== atp5pd.L, ATP synthase subunit d, mitochondrial in Xenopus laevis [Q6IRP7] ==

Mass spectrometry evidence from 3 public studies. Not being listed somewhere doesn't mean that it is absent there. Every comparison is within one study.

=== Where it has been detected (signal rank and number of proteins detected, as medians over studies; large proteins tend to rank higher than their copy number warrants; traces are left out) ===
  blastomeres | rank 72 of 100 (1 study)
  animal cap blastomeres | rank 240 of 740 (1 study)

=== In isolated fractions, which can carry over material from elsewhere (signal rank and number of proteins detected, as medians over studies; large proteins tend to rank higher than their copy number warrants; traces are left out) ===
  D11 blastomere, aspirated subcellular portion | rank 340 of 1200 (1 study)